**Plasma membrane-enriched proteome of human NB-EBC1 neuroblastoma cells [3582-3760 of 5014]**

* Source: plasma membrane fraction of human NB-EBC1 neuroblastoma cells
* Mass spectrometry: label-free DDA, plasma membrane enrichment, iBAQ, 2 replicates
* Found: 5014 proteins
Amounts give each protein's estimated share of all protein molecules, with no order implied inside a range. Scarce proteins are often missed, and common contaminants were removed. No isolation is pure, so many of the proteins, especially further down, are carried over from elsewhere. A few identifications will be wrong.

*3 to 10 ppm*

| symbol | accession | protein name | usual location |
| --- | --- | --- | --- |
| ACAD11 | Q709F0 | Acyl-CoA dehydrogenase family member 11 | peroxisome and mitochondrion |
| AFAP1 | Q8N556 | Actin filament-associated protein 1 | cytoplasm and cytoskeleton |
| AIG1 | Q9NVV5 | Androgen-induced gene 1 protein | cell membrane |
| AMFR | Q9UKV5 | E3 ubiquitin-protein ligase AMFR | endoplasmic reticulum |
| AMOT | Q4VCS5 | Angiomotin | cell junction and tight junction |
| ANK1 | P16157 | Ankyrin-1 | cytoplasm and cytoskeleton |
| AP5Z1 | O43299 | AP-5 complex subunit zeta-1 | cytoplasm and nucleus |
| ARFIP1 | P53367 | Arfaptin-1 | Golgi |
| ARMC1 | Q9NVT9 | Armadillo repeat-containing protein 1 | cytoplasm and mitochondrion |
| ARRB1 | P49407 | Beta-arrestin-1 | cytoplasm and nucleus |
| ARSD | P51689 | Arylsulfatase D | lysosome |
| ASPHD2 | Q6ICH7 | Aspartate beta-hydroxylase domain-containing protein 2 | membrane |
| ATAD2 | Q6PL18 | ATPase family AAA domain-containing protein 2 | nucleus |
| BARGIN/SH3BP1 | Q6ZT62 | Bargin | cell membrane and cytoplasm |
| BAZ1A | Q9NRL2 | Bromodomain adjacent to zinc finger domain protein 1A | nucleus |
| BMP8B/BMP8A | P34820 | Bone morphogenetic protein 8B | secreted |
| C6orf47 | O95873 | Uncharacterized protein C6orf47 |  |
| CABLES2 | Q9BTV7 | CDK5 and ABL1 enzyme substrate 2 |  |
| CCDC137 | Q6PK04 | Coiled-coil domain-containing protein 137 | chromosome |
| CCDC138 | Q96M89 | Coiled-coil domain-containing protein 138 |  |
| CELF3 | Q5SZQ8 | CUGBP Elav-like family member 3 | nucleus and cytoplasm |
| CELSR2 | Q9HCU4 | Cadherin EGF LAG seven-pass G-type receptor 2 | cell membrane |
| CEP131 | Q9UPN4 | Centrosomal protein of 131 kDa | cytoplasm and cytoskeleton |
| CEP170 | Q5SW79 | Centrosomal protein of 170 kDa | cytoplasm and cytoskeleton |
| CEP43 | O95684 | Centrosomal protein 43 | cytoplasm and cytoskeleton |
| CEP97 | Q8IW35 | Centrosomal protein of 97 kDa | cytoplasm and cytoskeleton |
| CHN1 | P15882 | N-chimaerin |  |
| CHSY1 | Q86X52 | Chondroitin sulfate synthase 1 | Golgi and secreted |
| CHTOP | Q9Y3Y2 | Chromatin target of PRMT1 protein | nucleus and nucleolus |
| CLIP1 | P30622 | CAP-Gly domain-containing linker protein 1 | cytoplasm and cytoskeleton |
| CLPB | Q9H078 | Mitochondrial disaggregase | mitochondrion |
| CMSS1 | Q9BQ75 | Protein CMSS1 |  |
| CMTR1 | Q8N1G2 | Cap-specific mRNA (nucleoside-2'-O-)-methyltransferase 1 | nucleus |
| CNOT3 | O75175 | CCR4-NOT transcription complex subunit 3 | cytoplasm and nucleus |
| CPOX | P36551 | Oxygen-dependent coproporphyrinogen-III oxidase, mitochondrial | mitochondrion |
| CYRIA | Q9H0Q0 | CYFIP-related Rac1 interactor A | membrane |
| CYTH3/CYTH2 | O43739 | Cytohesin-3 | cytoplasm and cytosol |
| DDX56 | Q9NY93 | Probable ATP-dependent RNA helicase DDX56 | nucleus and nucleolus |
| DIRAS1 | O95057 | GTP-binding protein Di-Ras1 | cell membrane |
| DIS3 | Q9Y2L1 | Exosome complex exonuclease RRP44 | cytoplasm and nucleus |
| DNAJC8 | O75937 | DnaJ homolog subfamily C member 8 | nucleus |
| ECT2 | Q9H8V3 | Protein ECT2 | nucleus and cytoplasm |
| EIF2B3 | Q9NR50 | Translation initiation factor eIF2B subunit gamma | cytoplasm and cytosol |
| EIF3J | O75822 | Eukaryotic translation initiation factor 3 subunit J | cytoplasm |
| ELFN1 | P0C7U0 | Protein ELFN1 | membrane and cell projection |
| ENPP4 | Q9Y6X5 | Bis(5'-adenosyl)-triphosphatase ENPP4 | cell membrane |
| EPHA7 | Q15375 | Ephrin type-A receptor 7 | cell membrane |
| ETFB | P38117 | Electron transfer flavoprotein subunit beta | mitochondrion |
| F2R | P25116 | Proteinase-activated receptor 1 | cell membrane |
| FADS3 | Q9Y5Q0 | Fatty acid desaturase 3 | endoplasmic reticulum |
| FAM114A2 | Q9NRY5 | Protein FAM114A2 |  |
| FGFR2 | P21802 | Fibroblast growth factor receptor 2 | cell membrane and Golgi |
| FRMD8 | Q9BZ67 | FERM domain-containing protein 8 | cytoplasm and cytosol |
| GEN1 | Q17RS7 | Flap endonuclease GEN homolog 1 | nucleus |
| GNB5 | O14775 | Guanine nucleotide-binding protein subunit beta-5 | membrane |
| GNL1 | P36915 | Guanine nucleotide-binding protein-like 1 |  |
| GOLM2 | Q6P4E1 | Protein GOLM2 | membrane |
| GTF3C1 | Q12789 | General transcription factor 3C polypeptide 1 | nucleus |
| HAUS2 | Q9NVX0 | HAUS augmin-like complex subunit 2 | cytoplasm and cytoskeleton |
| HBS1L | Q9Y450 | HBS1-like protein | cytoplasm |
| HEATR6 | Q6AI08 | HEAT repeat-containing protein 6 |  |
| HERC2 | O95714 | E3 ubiquitin-protein ligase HERC2 | cytoplasm and cytoskeleton |
| HMBS | P08397 | Porphobilinogen deaminase | cytoplasm and cytosol |
| INHBE | P58166 | Inhibin beta E chain | secreted |
| INTS3 | Q68E01 | Integrator complex subunit 3 | nucleus and cytoplasm |
| IQCB1 | Q15051 | IQ calmodulin-binding motif-containing protein 1 | cytoplasm and cytoskeleton |
| ITGA8 | P53708 | Integrin alpha-8 | membrane and cell membrane |
| ITGB8 | P26012 | Integrin beta-8 | cell membrane |
| KAT7 | O95251 | Histone acetyltransferase KAT7 | nucleus and chromosome |
| KIF23 | Q02241 | Kinesin-like protein KIF23 | nucleus and cytoplasm |
| KLC4 | Q9NSK0 | Kinesin light chain 4 | cytoplasm and cytoskeleton |
| KLHDC8B | Q8IXV7 | Kelch domain-containing protein 8B | cytoplasm and midbody |
| KNTC1 | P50748 | Kinetochore-associated protein 1 | cytoplasm and nucleus |
| LASP1 | Q14847 | LIM and SH3 domain protein 1 | cytoplasm and cell cortex |
| LRRN2 | O75325 | Leucine-rich repeat neuronal protein 2 | membrane |
| MACO1 | Q8N5G2 | Macoilin | nucleus and cell projection |
| MAEA | Q7L5Y9 | E3 ubiquitin-protein transferase MAEA | cytoplasm and nucleus |
| MAP2K6 | P52564 | Dual specificity mitogen-activated protein kinase kinase 6 | nucleus and cytoplasm |
| METTL9 | Q9H1A3 | Protein-L-histidine N-pros-methyltransferase | endoplasmic reticulum and mitochondrion |
| MFN2 | O95140 | Mitofusin-2 | mitochondrion |
| MFSD8 | Q8NHS3 | Major facilitator superfamily domain-containing protein 8 | endosome membrane and lysosome |
| MICAL1 | Q8TDZ2 | [F-actin]-monooxygenase MICAL1 | cytoplasm and cytoskeleton |
| MIX23 | Q4VC31 | Protein MIX23 |  |
| MMP2 | P08253 | 72 kDa type IV collagenase | secreted and extracellular space |
| MRPL47 | Q9HD33 | Large ribosomal subunit protein uL29m | mitochondrion |
| MRPS35 | P82673 | Small ribosomal subunit protein mS35 | mitochondrion |
| MVK | Q03426 | Mevalonate kinase | cytoplasm and peroxisome |
| NAA25 | Q14CX7 | N-alpha-acetyltransferase 25, NatB auxiliary subunit | cytoplasm |
| NCAPH2 | Q6IBW4 | Condensin-2 complex subunit H2 | nucleus and chromosome |
| NHSL2 | Q5HYW2 | NHS-like protein 2 |  |
| NIPA2 | Q8N8Q9 | Magnesium transporter NIPA2 | cell membrane and early endosome |
| NOS1AP | O75052 | Carboxyl-terminal PDZ ligand of neuronal nitric oxide synthase protein | cell projection and filopodium |
| NSMCE4A | Q9NXX6 | Non-structural maintenance of chromosomes element 4 homolog A | nucleus and chromosome |
| NUDT16 | Q96DE0 | U8 snoRNA-decapping enzyme | nucleus and nucleoplasm |
| NUP37 | Q8NFH4 | Nucleoporin Nup37 | chromosome and centromere |
| OGA | O60502 | Protein O-GlcNAcase | nucleus and cytoplasm |
| P2RX3 | P56373 | P2X purinoceptor 3 | cell membrane |
| P3H3 | Q8IVL6 | Prolyl 3-hydroxylase 3 | endoplasmic reticulum |
| PAM | P19021 | Peptidyl-glycine alpha-amidating monooxygenase | cytoplasmic vesicle and secretory vesicle membrane |
| PCK2 | Q16822 | Phosphoenolpyruvate carboxykinase [GTP], mitochondrial | mitochondrion |
| PCNX3 | Q9H6A9 | Pecanex-like protein 3 | membrane |
| PDE12 | Q6L8Q7 | 2',5'-phosphodiesterase 12 | mitochondrion |
| PGM2 | Q96G03 | Phosphopentomutase | cytoplasm and cytosol |
| PLCD3 | Q8N3E9 | 1-phosphatidylinositol 4,5-bisphosphate phosphodiesterase delta-3 | membrane and cytoplasm |
| PLCXD1 | Q9NUJ7 | PI-PLC X domain-containing protein 1 | cytoplasm |
| PLEKHA7 | Q6IQ23 | Pleckstrin homology domain-containing family A member 7 | cell junction and adherens junction |
| PLIN3 | O60664 | Perilipin-3 | lipid droplet and endosome membrane |
| PLPPR2 | Q96GM1 | Phospholipid phosphatase-related protein type 2 | membrane |
| PLPPR4 | Q7Z2D5 | Phospholipid phosphatase-related protein type 4 | postsynaptic density membrane |
| PLXDC2 | Q6UX71 | Plexin domain-containing protein 2 | membrane |
| PPP1R16B | Q96T49 | Protein phosphatase 1 regulatory inhibitor subunit 16B | cell membrane and nucleus |
| PPP4R1 | Q8TF05 | Serine/threonine-protein phosphatase 4 regulatory subunit 1 |  |
| PPP6R3 | Q5H9R7 | Serine/threonine-protein phosphatase 6 regulatory subunit 3 | cytoplasm and nucleus |
| PRIM1 | P49642 | DNA primase small subunit |  |
| PRKD3 | O94806 | Serine/threonine-protein kinase D3 | cytoplasm and membrane |
| PRPF6 | O94906 | Pre-mRNA-processing factor 6 | nucleus and nucleoplasm |
| QSOX1 | O00391 | Sulfhydryl oxidase 1 | Golgi and secreted |
| RAB24 | Q969Q5 | Ras-related protein Rab-24 | cytoplasm and cytosol |
| RAB31 | Q13636 | Ras-related protein Rab-31 | Golgi and early endosome |
| RAB43 | Q86YS6 | Ras-related protein Rab-43 | cytoplasmic vesicle and phagosome |
| RAI14 | Q9P0K7 | Ankycorbin | cytoplasm and cytoskeleton |
| RALGAPB | Q86X10 | Ral GTPase-activating protein subunit beta |  |
| RANBP2 | P49792 | E3 SUMO-protein ligase RanBP2 | nucleus and nuclear pore complex |
| RBBP9 | O75884 | Serine hydrolase RBBP9 |  |
| RBM4/RBM4B | Q9BWF3 | RNA-binding protein 4 | nucleus and nucleolus |
| RCOR1 | Q9UKL0 | REST corepressor 1 | nucleus |
| REPS1 | Q96D71 | RalBP1-associated Eps domain-containing protein 1 | membrane and clathrin-coated pit |
| RING1 | Q06587 | E3 ubiquitin-protein ligase RING1 | nucleus |
| RINT1 | Q6NUQ1 | RAD50-interacting protein 1 | cytoplasm and endoplasmic reticulum |
| RNF114 | Q9Y508 | E3 ubiquitin-protein ligase RNF114 | cytoplasm and nucleus |
| RRS1 | Q15050 | Ribosome biogenesis regulatory protein homolog | nucleus and nucleolus |
| SCRN3 | Q0VDG4 | Secernin-3 |  |
| SDC2 | P34741 | Syndecan-2 | membrane |
| SH3BP4 | Q9P0V3 | SH3 domain-binding protein 4 | membrane and clathrin-coated pit |
| SLC19A1 | P41440 | Reduced folate transporter | cell membrane and apical cell membrane |
| SLC38A6 | Q8IZM9 | Solute carrier family 38 member 6 | cell membrane and synapse |
| SLC43A3 | Q8NBI5 | Equilibrative nucleobase transporter 1 | basolateral cell membrane |
| SLC6A6 | P31641 | Sodium- and chloride-dependent taurine transporter | cell membrane |
| SLC6A9 | P48067 | Sodium- and chloride-dependent glycine transporter 1 | cell membrane |
| SLFN11 | Q7Z7L1 | Schlafen family member 11 | nucleus and chromosome |
| SMG9 | Q9H0W8 | Nonsense-mediated mRNA decay factor SMG9 |  |
| SP1 | P08047 | Transcription factor Sp1 | nucleus and cytoplasm |
| SREBF2 | Q12772 | Sterol regulatory element-binding protein 2 | endoplasmic reticulum and Golgi |
| SRGAP3 | O43295 | SLIT-ROBO Rho GTPase-activating protein 3 |  |
| SRPK1 | Q96SB4 | SRSF protein kinase 1 | cytoplasm and nucleus |
| ST6GAL1 | P15907 | Beta-galactoside alpha-2,6-sialyltransferase 1 | Golgi and secreted |
| SUSD2 | Q9UGT4 | Sushi domain-containing protein 2 | cell membrane |
| TAB1 | Q15750 | TGF-beta-activated kinase 1 and MAP3K7-binding protein 1 | cytoplasm and cytosol |
| TAF10 | Q12962 | Transcription initiation factor TFIID subunit 10 | nucleus |
| TFB2M | Q9H5Q4 | Dimethyladenosine transferase 2, mitochondrial | mitochondrion |
| TGOLN2 | O43493 | Trans-Golgi network integral membrane protein 2 | cell membrane and Golgi |
| THADA | Q6YHU6 | tRNA (32-2'-O)-methyltransferase regulator THADA |  |
| TMEM214 | Q6NUQ4 | Transmembrane protein 214 | endoplasmic reticulum |
| TNPO2 | O14787 | Transportin-2 | cytoplasm and nucleus |
| TRMT1L | Q7Z2T5 | tRNA (guanine(27)-N(2))-dimethyltransferase | nucleus and nucleolus |
| TRMT6 | Q9UJA5 | tRNA (adenine(58)-N(1))-methyltransferase non-catalytic subunit TRM6 | nucleus |
| TRNT1 | Q96Q11 | CCA tRNA nucleotidyltransferase 1, mitochondrial | mitochondrion and cytoplasm |
| TSC2 | P49815 | Tuberin | lysosome and cytoplasm |
| TTC5 | Q8N0Z6 | Tetratricopeptide repeat protein 5 | nucleus and cytoplasm |
| TXLNA | P40222 | Alpha-taxilin |  |
| UBP1 | Q9NZI7 | Upstream-binding protein 1 | nucleus |
| UBR5 | O95071 | E3 ubiquitin-protein ligase UBR5 | nucleus and cytoplasm |
| UGT8 | Q16880 | 2-hydroxyacylsphingosine 1-beta-galactosyltransferase | membrane and endoplasmic reticulum |
| USP13 | Q92995 | Ubiquitin carboxyl-terminal hydrolase 13 | cytoplasm |
| USP33 | Q8TEY7 | Ubiquitin carboxyl-terminal hydrolase 33 | cytoplasm and perinuclear region |
| USP8 | P40818 | Ubiquitin carboxyl-terminal hydrolase 8 | cytoplasm and nucleus |
| VPS11 | Q9H270 | Vacuolar protein sorting-associated protein 11 homolog | endosome and late endosome membrane |
| VPS39 | Q96JC1 | Vam6/Vps39-like protein | cytoplasm and lysosome |
| VPS53 | Q5VIR6 | Vacuolar protein sorting-associated protein 53 homolog | Golgi and endosome membrane |
| WASL | O00401 | Actin nucleation-promoting factor WASL | cytoplasm and cytoskeleton |
| WBP11 | Q9Y2W2 | WW domain-binding protein 11 | nucleus and cytoplasm |
| WDR11 | Q9BZH6 | WD repeat-containing protein 11 | cytoplasm and cytoskeleton |
| WDR12 | Q9GZL7 | Ribosome biogenesis protein WDR12 | nucleus and nucleolus |
| WDR6 | Q9NNW5 | tRNA (34-2'-O)-methyltransferase regulator WDR6 | cytoplasm |
| YRDC | Q86U90 | Threonylcarbamoyl-AMP synthase | cytoplasm and mitochondrion |
| ZCCHC3 | Q9NUD5 | Zinc finger CCHC domain-containing protein 3 | cytoplasm |
| ZFR | Q96KR1 | Zinc finger RNA-binding protein | nucleus and cytoplasm |
| ZNRF2 | Q8NHG8 | E3 ubiquitin-protein ligase ZNRF2 | endosome membrane and lysosome |
| ZNRF3 | Q9ULT6 | E3 ubiquitin-protein ligase ZNRF3 | cell membrane |